Mus musculus Arpc4 (Actin-related protein 2/3 complex subunit 4) [P59999] (entries 1 to 281 of 562)

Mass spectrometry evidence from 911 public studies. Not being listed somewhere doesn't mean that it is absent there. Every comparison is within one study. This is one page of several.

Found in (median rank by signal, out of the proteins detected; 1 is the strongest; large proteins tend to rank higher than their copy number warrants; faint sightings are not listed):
• splenic red pulp macrophages  #42 of 6400 (1 study)
• spinal cord macrophages  #65 of 8400 (1 study)
• alveolar macrophages  #47 of 4000 (1 study)
• peritoneal macrophages  #68 of 6800 (1 study)
• cultured microglia  #73 of 7000 (1 study)
• blood myeloid cells  #85 of 6000 (1 study)
• cecal submucosal edema  #57 of 2100 (1 study)
• glomeruli  #130 of 9700 (1 study)
• γδT17 cells  #130 of 6100 (1 study)
• lung neutrophils  #110 of 4000 (2 studies, 87 to 130)
• Hoxb8-derived neutrophils  #110 of 3900 (1 study)
• glomerulus  #120 of 4200 (5 studies, 52 to 340)
• gonadal white adipocytes  #160 of 7600 (1 study)
• tenocytes  #160 of 6200 (1 study)
• activated T cells  #97 of 2300 (1 study)
• BMA3.1A7 cells  #150 of 5500 (1 study)
• bone marrow neutrophils  #130 of 3700 (4 studies, 22 to 160)
• inhibitory forebrain neurons  #130 of 3800 (1 study)
• large intestine  #180 of 7300 (1 study)
• C2C12 cells  #170 of 6100 (2 studies, 140 to 200)
• cardiac outflow tract  #170 of 6200 (1 study)
• thymus  #200 of 7800 (3 studies, 160 to 510)
• spleen T cells  #130 of 3300 (1 study)
• spleen  #180 of 6100 (13 studies, middle half 110 to 280)
• J774A.1 cells  #180 of 5900 (1 study)
• marginal zone B cells  #160 of 4900 (1 study)
• splenic marginal zone B cells  #160 of 4900 (1 study)
• leukemia stem cells  #180 of 6100 (2 studies, 120 to 240)
• kidney glomerulus  #220 of 8800 (1 study)
• bone marrow  #120 of 2600 (5 studies, 76 to 250)
• spleen B cells  #190 of 5900 (2 studies, 170 to 200)
• bone marrow-derived macrophages (Mus musculus with Mycobacterium avium)  #120 of 2100 (1 study)
• CD4+ T cells  #200 of 6100 (9 studies, middle half 120 to 340)
• mini-oocytes  #200 of 6000 (1 study)
• natural killer cells  #180 of 4600 (2 studies, 120 to 240)
• nucleus pulposus  #170 of 4300 (1 study)
• AML cells  #210 of 5600 (1 study)
• CD8+ T cells  #230 of 6500 (15 studies, middle half 130 to 350)
• midbrain  #200 of 5100 (1 study)
• saliva  #150 of 2700 (1 study)
• bone marrow-derived macrophages  #180 of 3600 (13 studies, middle half 53 to 230)
• preosteoclasts  #220 of 5600 (1 study)
• small intestine  #230 of 6000 (2 studies, 200 to 260)
• middle cerebral artery  #100 of 1100 (1 study)
• peritoneal exudate cells  #220 of 4700 (1 study)
• microglia  #230 of 5600 (10 studies, middle half 100 to 360)
• activated B cells  #280 of 7800 (2 studies, 270 to 280)
• T-cell blasts  #200 of 4100 (1 study)
• hippocampal neurons  #270 of 7300 (2 studies, 74 to 480)
• calvaria  #220 of 4600 (1 study)
• neuroblastoma tumor  #300 of 8200 (2 studies, 280 to 310)
• peripheral nerve  #180 of 2900 (1 study)
• aortic root  #170 of 2400 (1 study)
• stomach  #300 of 7700 (3 studies, 200 to 430)
• jejunum  #230 of 4500 (4 studies, 190 to 550)
• cytotoxic T cells  #280 of 6600 (5 studies, 180 to 370)
• hepatoma cells  #320 of 8600 (1 study)
• B cells  #270 of 6000 (3 studies, 190 to 2600)
• immortalized macrophages  #210 of 3400 (2 studies, 200 to 220)
• MutuDC cells  #290 of 6400 (1 study)
• hematopoietic progenitor cells  #290 of 6600 (1 study)
• dentate gyrus  #220 of 3800 (2 studies, 150 to 300)
• cortical cultures (Mus musculus with Human alphaherpesvirus 1)  #240 of 4100 (1 study)
• T cells  #260 of 5100 (4 studies, 100 to 670)
• IMG microglial cells  #330 of 7700 (2 studies, 270 to 400)
• Hepa 1-6 cells  #300 of 6100 (2 studies, 270 to 330)
• BV-2 cells  #300 of 6000 (5 studies, 240 to 640)
• immortalized bone marrow-derived macrophages  #250 of 4400 (5 studies, 74 to 260)
• cortical cultures  #250 of 4200 (1 study)
• Hoxb8-derived macrophages  #280 of 5100 (2 studies, 86 to 480)
• subcutaneous white adipose tissue  #320 of 6100 (3 studies, 310 to 400)
• bone marrow-derived dendritic cells  #220 of 2900 (2 studies, 120 to 320)
• monocytic MDSCs  #180 of 1900 (1 study)
• distal colon  #320 of 6000 (1 study)
• germinal vesicle oocytes  #260 of 3800 (2 studies, 210 to 300)
• forebrain excitatory neurons  #290 of 4700 (1 study)
• bone marrow monocytes  #270 of 4100 (1 study)
• calvarial osteoblasts  #300 of 4800 (1 study)
• embryonic cerebral cortex  #340 of 6200 (2 studies, 270 to 410)
• proximal colon  #340 of 5900 (1 study)
• brain interstitial fluid  #99 of 510 (1 study)
• macrophages  #320 of 5500 (2 studies, 280 to 370)
• hippocampus  #280 of 4000 (46 studies, middle half 200 to 440)
• paw skin  #370 of 6900 (2 studies, 320 to 410)
• adipose tissue  #360 of 6500 (1 study)
• lung adenocarcinoma cells  #330 of 5500 (1 study)
• gonadal adipose tissue  #360 of 6400 (1 study)
• splenic CD4+ T cells  #190 of 1700 (1 study)
• small cell lung cancer cells  #340 of 5700 (1 study)
• ileum  #270 of 3600 (2 studies, 250 to 300)
• cortical neurons  #330 of 4900 (9 studies, middle half 260 to 1400)
• hippocampal slice culture  #200 of 1800 (1 study)
• Paneth cells  #320 of 4600 (1 study)
• Hoxb8 progenitor cells  #330 of 4800 (1 study)
• bone marrow myeloid cells  #83 of 300 (1 study)
• forearm bone  #390 of 6400 (1 study)
• medial prefrontal cortex  #240 of 2400 (1 study)
• small intestine epithelium  #320 of 4200 (2 studies, 200 to 440)
• kidney abscess (Mus musculus with Staphylococcus aureus)  #230 of 2100 (1 study)
• aorta  #300 of 3600 (5 studies, 280 to 420)
• fetal liver HSPCs  #310 of 3800 (1 study)
• mesangial cells  #300 of 3500 (1 study)
• primary neurons  #370 of 5000 (2 studies, 300 to 440)
• sciatic nerve  #390 of 5500 (6 studies, 210 to 1100)
• periodontal ligament  #120 of 500 (1 study)
• late 1-cell embryo  #390 of 5200 (2 studies, 230 to 550)
• C2C12 myotubes  #330 of 3700 (4 studies, 80 to 650)
• late 2-cell embryo  #390 of 5200 (2 studies, 220 to 560)
• Paneth cells (Mus musculus with Salmonella enterica)  #370 of 4600 (1 study)
• osteoclasts  #320 of 3400 (1 study)
• pelvis  #430 of 6100 (1 study)
• cortex  #320 of 3400 (4 studies, 230 to 380)
• MEF cells  #400 of 5100 (1 study)
• colon (Mus musculus with Citrobacter rodentium)  #390 of 4700 (1 study)
• naive CD8+ T cells  #390 of 4700 (2 studies, 350 to 430)
• hippocampal graft (Homo sapiens with Mus musculus)  #500 of 7600 (1 study)
• subcutaneous adipose tissue  #460 of 6200 (2 studies, 410 to 500)
• small mesenteric artery  #190 of 1100 (1 study)
• iKras PDAC cells  #420 of 5100 (1 study)
• pancreatic cancer cells  #500 of 7100 (1 study)
• metaphase II oocytes  #240 of 1600 (1 study)
• aortic arch  #240 of 1700 (3 studies, 140 to 920)
• superior mesenteric artery  #300 of 2400 (1 study)
• frontal cortex  #320 of 2800 (2 studies, 280 to 360)
• bone marrow-derived dendritic cells (Mus musculus with Murine coronavirus)  #310 of 2600 (1 study)
• intestinal epithelial cells  #520 of 7300 (1 study)
• brain  #400 of 4400 (47 studies, middle half 300 to 860)
• hippocampal CA pyramidal cell layer  #370 of 3800 (1 study)
• skin  #310 of 2600 (4 studies, 240 to 820)
• embryonic fibroblasts  #420 of 4800 (26 studies, middle half 280 to 650)
• ovary  #510 of 6900 (2 studies, 330 to 680)
• visceral adipose tissue  #490 of 6300 (2 studies, 290 to 690)
• corpus callosum  #440 of 5100 (2 studies, 300 to 590)
• lung  #450 of 5000 (21 studies, middle half 250 to 640)
• bEnd.3 cells  #460 of 5300 (2 studies, 240 to 690)
• cortico-hippocampal neurons  #400 of 3800 (1 study)
• RAW264.7 cells  #400 of 3800 (6 studies, 150 to 1600)
• AML12 cells  #410 of 4100 (3 studies, 150 to 470)
• abscess interface (Mus musculus with Staphylococcus aureus)  #300 of 2200 (1 study)
• dentate gyrus granule cell layer  #400 of 3700 (1 study)
• blood progenitor cells  #600 of 8300 (1 study)
• type II pneumocytes  #270 of 1600 (1 study)
• activated splenocytes  #480 of 5000 (1 study)
• striatum  #460 of 4600 (10 studies, middle half 250 to 640)
• circle of Willis  #430 of 4000 (1 study)
• Pfa1 cells  #440 of 4100 (1 study)
• mammary tumor cells  #360 of 2800 (2 studies, 270 to 460)
• 3T3-L1 adipocytes  #380 of 3000 (1 study)
• muscle stem cells  #540 of 5900 (2 studies, 420 to 650)
• brain endothelial cells  #390 of 3100 (7 studies, 170 to 680)
• blastocyst  #470 of 4200 (5 studies, 220 to 960)
• neocortex  #520 of 5100 (1 study)
• embryo  #540 of 5400 (2 studies, 360 to 720)
• oocytes  #390 of 2800 (6 studies, 180 to 1200)
• cerebral cortex  #490 of 4400 (16 studies, middle half 380 to 800)
• colon  #430 of 3300 (12 studies, middle half 290 to 470)
• LM3 cells  #560 of 5800 (1 study)
• prostate  #410 of 3100 (2 studies, 380 to 450)
• forebrain  #510 of 4700 (2 studies, 230 to 800)
• astrocytes  #620 of 6800 (2 studies, 350 to 890)
• thoracic aorta  #500 of 4400 (2 studies, 480 to 520)
• intestine  #590 of 6000 (4 studies, 330 to 1300)
• cerebral microvessels  #360 of 2300 (1 study)
• Neuro-2a cells  #550 of 5200 (4 studies, 270 to 1300)
• intestinal organoids  #520 of 4600 (3 studies, 240 to 1100)
• liver endothelial cells  #490 of 4100 (1 study)
• cultured hippocampal neurons  #510 of 4400 (1 study)
• cecum  #500 of 4200 (1 study)
• carotid artery  #130 of 300 (1 study)
• reprogrammed hepatocytes  #480 of 3800 (1 study)
• cancer-associated fibroblasts  #580 of 5500 (1 study)
• Hoxb8-FL cells  #400 of 2600 (1 study)
• pre-B cells  #440 of 3000 (2 studies, 240 to 630)
• sublingual gland  #500 of 3900 (1 study)
• prefrontal cortex  #600 of 5600 (4 studies, 420 to 1600)
• hypothalamus  #500 of 3900 (9 studies, middle half 430 to 600)
• bronchoalveolar lavage fluid  #260 of 1100 (3 studies, 66 to 680)
• kidney (Mus musculus with Mouse kidney parvovirus)  #370 of 2100 (1 study)
• MII oocytes  #580 of 5200 (3 studies, 190 to 1000)
• pancreatic epithelial cells  #590 of 5400 (1 study)
• femur  #500 of 3700 (2 studies, 460 to 540)
• liver-recruited macrophages  #560 of 4600 (1 study)
• pancreas  #690 of 7000 (3 studies, 400 to 1300)
• dorsal root ganglion  #740 of 7900 (3 studies, 600 to 3500)
• full-grown oocytes  #470 of 3200 (2 studies, 120 to 820)
• cornea  #260 of 1000 (2 studies, 220 to 300)
• primary hepatocytes  #590 of 4900 (2 studies, 400 to 780)
• pancreatic islets  #630 of 5700 (6 studies, 310 to 1300)
• Ba/F3 cells  #590 of 4900 (3 studies, 320 to 640)
• 4-cell embryo  #350 of 1700 (4 studies, 200 to 850)
• back skin  #510 of 3600 (1 study)
• peritoneal mast cells  #580 of 4700 (1 study)
• intestinal crypts  #520 of 3800 (2 studies, 420 to 620)
• intestinal dendritic cells  #210 of 580 (1 study)
• suprachiasmatic nucleus  #340 of 1500 (1 study)
• mixed forebrain culture  #500 of 3300 (1 study)
• Pfa1 embryonic fibroblasts  #380 of 1900 (1 study)
• RAW264.7 cells (Mus musculus with Streptococcus suis)  #460 of 2800 (1 study)
• lung tumor-derived cells  #370 of 1800 (1 study)
• CT26 cells  #410 of 2100 (1 study)
• cerebellum  #530 of 3500 (10 studies, middle half 410 to 640)
• induced regulatory T cells  #550 of 3800 (1 study)
• brainstem  #630 of 5000 (2 studies, 520 to 750)
• lens fiber cells  #440 of 2300 (1 study)
• morula  #450 of 2400 (4 studies, 200 to 890)
• naive CD4+ T cells  #540 of 3500 (4 studies, 160 to 860)
• mast cells  #750 of 6600 (1 study)
• 8-cell embryo  #400 of 1900 (4 studies, 220 to 840)
• hepatocellular carcinoma tumor  #310 of 1100 (1 study)
• right atrium  #690 of 5500 (2 studies, 270 to 1100)
• left atrium  #680 of 5300 (2 studies, 310 to 1000)
• podocytes  #690 of 5500 (2 studies, 220 to 1200)
• ileum (Mus musculus with Schistosoma mansoni)  #310 of 1100 (1 study)
• blood basophils  #570 of 3700 (1 study)
• CLU177 cells  #600 of 4100 (1 study)
• kidney tubules  #730 of 6100 (2 studies, 570 to 900)
• tail tendon  #460 of 2300 (1 study)
• spinal cord  #550 of 3300 (5 studies, 350 to 1100)
• nucleus accumbens  #400 of 1700 (4 studies, 140 to 560)
• bone marrow pro/pre-B cells  #620 of 4200 (1 study)
• NIH-3T3 cells  #640 of 4300 (9 studies, middle half 460 to 830)
• cortical thymic epithelial cells  #530 of 2900 (1 study)
• epididymal white adipose tissue  #680 of 4800 (5 studies, 330 to 1400)
• gastric epithelial cells  #650 of 4400 (1 study)
• motor cortex  #450 of 2100 (1 study)
• pericytes  #700 of 5000 (1 study)
• caudate putamen  #390 of 1500 (1 study)
• thalamus  #730 of 5200 (2 studies, 480 to 980)
• glomerular endothelial cells  #650 of 4000 (1 study)
• forepaw  #600 of 3500 (1 study)
• NCU10K cells  #620 of 3600 (1 study)
• lymph node fibroblastic reticular cells  #550 of 2800 (1 study)
• retina  #650 of 3800 (12 studies, middle half 560 to 890)
• colon epithelial cells  #730 of 4700 (5 studies, 420 to 1400)
• olfactory bulb  #600 of 3200 (2 studies, 330 to 870)
• neural stem cells  #680 of 4000 (3 studies, 240 to 890)
• hepatocytes  #780 of 5300 (4 studies, 390 to 2400)
• brown adipose tissue  #720 of 4500 (10 studies, middle half 590 to 830)
• N9 microglia  #860 of 6300 (1 study)
• tear fluid  #390 of 1300 (2 studies, 240 to 550)
• myeloid-derived suppressor cells  #200 of 340 (1 study)
• neural progenitor cells  #530 of 2400 (3 studies, 490 to 560)
• dorsal root ganglion macrophages  #470 of 1900 (1 study)
• cornea (Mus musculus with Homo sapiens)  #320 of 830 (1 study)
• lung tumor  #780 of 5000 (2 studies, 480 to 1100)
• lung endothelial cells  #330 of 900 (1 study)
• submandibular gland  #690 of 3900 (1 study)
• tibialis anterior muscle  #600 of 3000 (1 study)
• activated CD4+ T cells  #760 of 4600 (2 studies, 670 to 840)
• Y1 cells  #650 of 3400 (1 study)
• kidney  #780 of 4800 (28 studies, middle half 500 to 930)
• muscle-tendon junction  #650 of 3400 (1 study)
• colon tuft cells  #320 of 830 (1 study)
• mIMCD-3 cells  #800 of 5100 (2 studies, 480 to 1100)
• kidney medullary cells  #750 of 4200 (1 study)
• head  #880 of 5800 (1 study)
• C2C12 myoblasts  #480 of 1700 (1 study)
• bone marrow inflammatory monocytes  #950 of 6700 (1 study)
• fibroblasts  #940 of 6400 (2 studies, 840 to 1000)
• preMegE bone marrow progenitors  #760 of 4200 (1 study)
• colon enterocytes  #460 of 1500 (1 study)
• pluripotent stem cells  #1000 of 7000 (1 study)
• cortical astrocytes  #750 of 3900 (2 studies, 540 to 970)
• bone marrow stromal cells  #340 of 800 (1 study)
• cochlea  #440 of 1300 (1 study)
• 1-cell embryo  #550 of 2000 (2 studies, 240 to 860)
• synovial fluid  #540 of 2000 (1 study)
• MIN6 cells  #930 of 5600 (2 studies, 890 to 960)
• liver  #850 of 4800 (91 studies, middle half 610 to 1200)
• hematopoietic stem cells  #480 of 1500 (3 studies, 160 to 910)
• gastruloids  #890 of 5000 (1 study)
• colon absorptive progenitor cells  #510 of 1600 (1 study)
• GT1-7 cells  #760 of 3700 (1 study)
• somites  #1100 of 7500 (1 study)
• spinal cord neural stem cells  #950 of 5400 (1 study)
• PMJ2-R cells  #250 of 370 (1 study)
• medial forebrain bundle  #500 of 1500 (1 study)
• blood plasma  #410 of 960 (5 studies, 190 to 580)
• colonic mucus  #520 of 1500 (1 study)
• lens  #730 of 3100 (2 studies, 660 to 800)
• trachea  #470 of 1300 (1 study)